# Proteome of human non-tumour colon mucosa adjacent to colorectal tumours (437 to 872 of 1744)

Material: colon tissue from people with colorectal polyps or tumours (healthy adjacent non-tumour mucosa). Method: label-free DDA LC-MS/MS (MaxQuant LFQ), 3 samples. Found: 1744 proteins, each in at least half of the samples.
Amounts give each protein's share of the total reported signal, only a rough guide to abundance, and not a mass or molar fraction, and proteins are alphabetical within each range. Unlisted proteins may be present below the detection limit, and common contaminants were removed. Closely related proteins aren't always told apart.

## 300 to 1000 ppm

| gene | protein id |
| --- | --- |
| ATP2A2 | P16615 |
| ATP5F1D | P30049 |
| ATP5PD | O75947 |
| CDC42 | P60953 |
| COPG1 | Q9Y678 |
| DSTN | P60981 |
| ECHS1 | P30084 |
| FASN | P49327 |
| GSR | P00390 |
| IGHG2 | P01859 |
| ILF2 | Q12905 |
| IMMT | Q16891 |
| KCTD12 | Q96CX2 |
| KPNB1 | Q14974 |
| PCBP2 | Q15366 |
| PGM1 | P36871 |
| PPP1CB | P62140 |
| PSME2 | Q9UL46 |
| RNPEP | Q9H4A4 |
| RPN2 | P04844 |
| RPS27 | P42677 |
| SNRPD3 | P62318 |
| SRI | P30626 |
| SUCLG1 | P53597 |

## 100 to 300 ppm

| symbol | protein id |
| --- | --- |
| AARS1 | P49588 |
| ABHD14B | Q96IU4 |
| ACADS | P16219 |
| ACO1 | P21399 |
| ADAR | P55265 |
| ADD1 | P35611 |
| AGR3 | Q8TD06 |
| AHCYL2/AHCYL1 | Q96HN2 |
| AIFM1 | O95831 |
| AK1 | P00568 |
| AK3 | Q9UIJ7 |
| AKR7A2 | O43488 |
| ALDH18A1 | P54886 |
| ALDH1B1 | P30837 |
| ALDH6A1 | Q02252 |
| ALDH7A1 | P49419 |
| ALYREF | Q86V81 |
| AMBP | P02760 |
| ANP32A | P39687 |
| ANXA3 | P12429 |
| AP1B1 | Q10567 |
| APEH | P13798 |
| APEX1 | P27695 |
| APOBR | Q0VD83 |
| APRT | P07741 |
| ARCN1 | P48444 |
| ARF5 | P84085 |
| ARF6 | P62330 |
| ARHGAP1 | Q07960 |
| ARHGDIB | P52566 |
| ARPC1B | O15143 |
| ARPC5 | O15511 |
| ASAH1 | Q13510 |
| ASL | P04424 |
| ASPN | Q9BXN1 |
| ASS1 | P00966 |
| ATIC | P31939 |
| ATP1B1 | P05026 |
| ATP5ME | P56385 |
| ATP5MG | O75964 |
| ATP5PF | P18859 |
| ATP6V1A | P38606 |
| BANF1 | O75531 |
| BCAT2 | O15382 |
| BDH1 | Q02338 |
| C1QBP | Q07021 |
| C4A/C4B | P0C0L4 |
| CAND1 | Q86VP6 |
| CAPN2 | P17655 |
| CAPZA1 | P52907 |
| CAPZA2 | P47755 |
| CAST | P20810 |
| CAV1 | Q03135 |
| CAVIN3 | Q969G5 |
| CBR1 | P16152 |
| CBX3 | Q13185 |
| CCAR2 | Q8N163 |
| CD59 | P13987 |
| CDC37 | Q16543 |
| CDH1 | P12830 |
| CES2 | O00748 |
| CFH | P08603 |
| CHCHD3 | Q9NX63 |
| CLINT1 | Q14677 |
| CLTB | P09497 |
| CLU | P10909 |
| CMAS | Q8NFW8 |
| CMBL | Q96DG6 |
| COL18A1 | P39060 |
| COL4A2 | P08572 |
| COPB1 | P53618 |
| COPB2 | P35606 |
| CORO1B | Q9BR76 |
| COTL1 | Q14019 |
| COX6B1 | P14854 |
| CPNE3 | O75131 |
| CPT1A | P50416 |
| CPT2 | P23786 |
| CRIP1 | P50238 |
| CRYAB | P02511 |
| CSTB | P04080 |
| CTSB | P07858 |
| CTSG | P08311 |
| CTTN | Q14247 |
| CYB5A | P00167 |
| DARS1 | P14868 |
| DCXR | Q7Z4W1 |
| DDAH1 | O94760 |
| DDOST | P39656 |
| DDT/DDTL | P30046 |
| DDX1 | Q92499 |
| DDX5 | P17844 |
| DDX6 | P26196 |
| DHX15 | O43143 |
| DLAT | P10515 |
| DNM2 | P50570 |
| DNPEP | Q9ULA0 |
| DPT | Q07507 |
| DPYSL3 | Q14195 |
| DSG2 | Q14126 |
| DSP | P15924 |
| ECI1 | P42126 |
| EEF1B2 | P24534 |
| EFHD2 | Q96C19 |
| EHD4 | Q9H223 |
| EIF2S1 | P05198 |
| EIF2S3/EIF2S3B | P41091 |
| EIF3A | Q14152 |
| EIF3B | P55884 |
| EIF3C/EIF3CL | Q99613 |
| EIF3E | P60228 |
| EIF3L | Q9Y262 |
| EIF4A2 | Q14240 |
| EIF4A3 | P38919 |
| ELAVL1 | Q15717 |
| EML2 | O95834 |
| EPB41L2 | O43491 |
| EPCAM | P16422 |
| EPHX1 | P07099 |
| EPPK1 | P58107 |
| EPRS1 | P07814 |
| ERH | P84090 |
| ERP44 | Q9BS26 |
| EWSR1 | Q01844 |
| FAM120A | Q9NZB2 |
| FAM162A | Q96A26 |
| FAM3D | Q96BQ1 |
| FARSB | Q9NSD9 |
| FBL | P22087 |
| FBLN1 | P23142 |
| FDPS | P14324 |
| FERMT2 | Q96AC1 |
| FKBP1A | P62942 |
| FKBP3 | Q00688 |
| FLNC | Q14315 |
| FLOT1 | O75955 |
| FTL | P02792 |
| FUBP1 | Q96AE4 |
| FUS | P35637 |
| GATD3 | P0DPI2 |
| GCG | P01275 |
| GDI1 | P31150 |
| GFUS | Q13630 |
| GLIPR2 | Q9H4G4 |
| GMDS | O60547 |
| GNA11 | P29992 |
| GNG12 | Q9UBI6 |
| GOT1 | P17174 |
| GPX1 | P07203 |
| GPX2 | P18283 |
| GRHPR | Q9UBQ7 |
| GSS | P48637 |
| H1-10 | Q92522 |
| HDGF | P51858 |
| HDLBP | Q00341 |
| HEXB | P07686 |
| HIBCH | Q6NVY1 |
| HLA-DRA | P01903 |
| HLA-DRB1 | P01911 |
| HMGA1 | P17096 |
| HMGB2 | P26583 |
| HNRNPAB | Q99729 |
| HNRNPF | P52597 |
| HNRNPH1/HNRNPH2 | P31943 |
| HNRNPUL1 | Q9BUJ2 |
| HNRNPUL2 | Q1KMD3 |
| HP1BP3 | Q5SSJ5 |
| HPX | P02790 |
| HSD17B10 | Q99714 |
| HSD17B11 | Q8NBQ5 |
| HSD17B4 | P51659 |
| HSPA4 | P34932 |
| HSPB6 | O14558 |
| HYOU1 | Q9Y4L1 |
| IARS2 | Q9NSE4 |
| IDH3A | P50213 |
| IGKV2D-29/IGKV2D-26/IGKV2D-28/… | A0A075B6S2 |
| ILK | Q13418 |
| ITIH1 | P19827 |
| ITIH2 | P19823 |
| KHDRBS1 | Q07666 |
| KHSRP | Q92945 |
| LAMA4 | Q16363 |
| LAMA5 | O15230 |
| LAMB1 | P07942 |
| LAMP1 | P11279 |
| LAP3 | P28838 |
| LETM1 | O95202 |
| LGALS3BP | Q08380 |
| LIMA1 | Q9UHB6 |
| LIMS1 | P48059 |
| LMAN1 | P49257 |
| LMAN2 | Q12907 |
| LMOD1 | P29536 |
| LRRC59 | Q96AG4 |
| LTA4H | P09960 |
| MACROH2A2 | Q9P0M6 |
| MAGOH/MAGOHB | P61326 |
| MAOB | P27338 |
| MAPK1 | P28482 |
| MAPRE1 | Q15691 |
| MAT2A | P31153 |
| MATR3 | P43243 |
| MCAM | P43121 |
| ME2 | P23368 |
| MFAP5 | Q13361 |
| MLEC | Q14165 |
| MTCH2 | Q9Y6C9 |
| MTDH | Q86UE4 |
| MTHFD1 | P11586 |
| MZB1 | Q8WU39 |
| NACA | Q13765 |
| NAPA | P54920 |
| NARS1 | O43776 |
| NDRG1 | Q92597 |
| NDUFA10 | O95299 |
| NDUFA13 | Q9P0J0 |
| NDUFA4 | O00483 |
| NDUFA8 | P51970 |
| NDUFA9 | Q16795 |
| NDUFB10 | O96000 |
| NDUFB4 | O95168 |
| NDUFB5 | O43674 |
| NDUFB9 | Q9Y6M9 |
| NDUFS2 | O75306 |
| NDUFS3 | O75489 |
| NDUFV1 | P49821 |
| NDUFV2 | P19404 |
| NIBAN2 | Q96TA1 |
| NID2 | Q14112 |
| NPEPPS | P55786 |
| NSF | P46459 |
| NSFL1C | Q9UNZ2 |
| NUCB1 | Q02818 |
| NUMA1 | Q14980 |
| PA2G4 | Q9UQ80 |
| PACSIN2 | Q9UNF0 |
| PADI2 | Q9Y2J8 |
| PAICS | P22234 |
| PALLD | Q8WX93 |
| PAPSS2 | O95340 |
| PARVA | Q9NVD7 |
| PCNA | P12004 |
| PCYOX1 | Q9UHG3 |
| PDCD6 | O75340 |
| PDHA1 | P08559 |
| PDHB | P11177 |
| PDLIM3 | Q53GG5 |
| PDXDC1 | Q6P996 |
| PFKP | Q01813 |
| PGD | P52209 |
| PGRMC1 | O00264 |
| PKP2 | Q99959 |
| PLIN3 | O60664 |
| PNP | P00491 |
| POF1B | Q8WVV4 |
| PPA1 | Q15181 |
| PPP1R7 | Q15435 |
| PRDX4 | Q13162 |
| PREP | P48147 |
| PRG2 | P13727 |
| PRPH | P41219 |
| PSMA1 | P25786 |
| PSMA4 | P25789 |
| PSMA5 | P28066 |
| PSMA7/PSMA8 | O14818 |
| PSMB1 | P20618 |
| PSMB2 | P49721 |
| PSMB4 | P28070 |
| PSMB8 | P28062 |
| PSMD11 | O00231 |
| PSMD2 | Q13200 |
| PSMD6 | Q15008 |
| PTBP1 | P26599 |
| PTGES3 | Q15185 |
| PTMA | P06454 |
| PUF60 | Q9UHX1 |
| PYCARD | Q9ULZ3 |
| QARS1 | P47897 |
| RAB14 | P61106 |
| RAB2A/RAB2B | P61019 |
| RAB5C | P51148 |
| RAB6A/RAB6B | P20340 |
| RAC2 | P15153 |
| RAD23B | P54727 |
| RALY | Q9UKM9 |
| RBM14 | Q96PK6 |
| RCN1 | Q15293 |
| RNASE3 | P12724 |
| RPL11 | P62913 |
| RPL18A | Q02543 |
| RPL23 | P62829 |
| RPL26/RPL26L1 | P61254 |
| RPL27 | P61353 |
| RPL28 | P46779 |
| RPL34 | P49207 |
| RPL38 | P63173 |
| RPL9 | P32969 |
| RPLP2 | P05387 |
| RPS10/RPS10P5 | P46783 |
| RPS17 | P08708 |
| RPS24 | P62847 |
| RPS26/RPS26P11 | P62854 |
| RPS28 | P62857 |
| RRAS | P10301 |
| RSU1 | Q15404 |
| RTCB | Q9Y3I0 |
| RTN4 | Q9NQC3 |
| RUVBL1 | Q9Y265 |
| S100A10 | P60903 |
| S100A11 | P31949 |
| SAMHD1 | Q9Y3Z3 |
| SARNP | P82979 |
| SARS1 | P49591 |
| SBDS | Q9Y3A5 |
| SDHB | P21912 |
| SEC22B | O75396 |
| SEC61B | P60468 |
| SEPTIN11/SEPTIN6 | Q9NVA2 |
| SEPTIN7 | Q16181 |
| SEPTIN9 | Q9UHD8 |
| SERBP1 | Q8NC51 |
| SERPINA3 | P01011 |
| SERPINB6 | P35237 |
| SERPINC1 | P01008 |
| SERPINH1 | P50454 |
| SF3B2 | Q13435 |
| SH3BGRL | O75368 |
| SH3BGRL3 | Q9H299 |
| SIAE | Q9HAT2 |
| SLC12A2 | P55011 |
| SLC25A1 | P53007 |
| SLC25A11 | Q02978 |
| SLC25A24 | Q6NUK1 |
| SLC25A6 | P12236 |
| SMTN | P53814 |
| SND1 | Q7KZF4 |
| SNRPB/SNRPN | P14678 |
| SNRPD2 | P62316 |
| SNX2 | O60749 |
| SOD1 | P00441 |
| SOD2 | P04179 |
| SORBS1 | Q9BX66 |
| SPCS2 | Q15005 |
| SRP14 | P37108 |
| SRSF1 | Q07955 |
| SRSF2/SRSF8 | Q01130 |
| SRSF5 | Q13243 |
| SRSF7 | Q16629 |
| SSB | P05455 |
| SSBP1 | Q04837 |
| SSR4 | P51571 |
| STIP1 | P31948 |
| STOM | P27105 |
| SUB1 | P53999 |
| SUCLA2 | Q9P2R7 |
| SYNCRIP | O60506 |
| SYNPO2 | Q9UMS6 |
| TES | Q9UGI8 |
| TICAM2/TMED7 | Q86XR7 |
| TM9SF2 | Q99805 |
| TMED10 | P49755 |
| TMED2 | Q15363 |
| TMED9 | Q9BVK6 |
| TMPO | P42167 |
| TMT1A | Q9H8H3 |
| TNC | P24821 |
| TPD52 | P55327 |
| TPD52L2 | O43399 |
| TPM4 | P67936 |
| TPP1 | O14773 |
| TPT1 | P13693 |
| TRAP1 | Q12931 |
| TRIM28 | Q13263 |
| TSN | Q15631 |
| TUBA4A | P68366 |
| TWF1 | Q12792 |
| UBE2V1 | Q13404 |
| UGP2 | Q16851 |
| UGT2B17/UGT2B15 | O75795 |
| UQCRB | P14927 |
| USO1 | O60763 |
| VARS1 | P26640 |
| VAT1 | Q99536 |
| VDAC2 | P45880 |
| VPS35 | Q96QK1 |
| YBX1 | P67809 |
| YWHAG | P61981 |
| YWHAH | Q04917 |
| ZYX | Q15942 |

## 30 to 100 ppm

| symbol | protein id |
| --- | --- |
| ACSL5 | Q9ULC5 |
| ADD3 | Q9UEY8 |
| AKR1C3/AKR1C1 | P42330 |
| AP2A1 | O95782 |
| DDX3X/DDX3Y | O00571 |
| FARSA | Q9Y285 |
| GLOD4 | Q9HC38 |
| GNB2 | P62879 |
| GSTM3 | P21266 |
| HADH | Q16836 |
| HSD11B2 | P80365 |
| KIF5B | P33176 |
| MPST | P25325 |
| NNT | Q13423 |
| NOP56 | O00567 |
| PSMA3 | P25788 |
| RPL37A/RPL37AP8 | P61513 |
| SAR1B | Q9Y6B6 |
| SFN | P31947 |
| SNRNP200 | O75643 |
| SNRNP70 | P08621 |
| TINAGL1 | Q9GZM7 |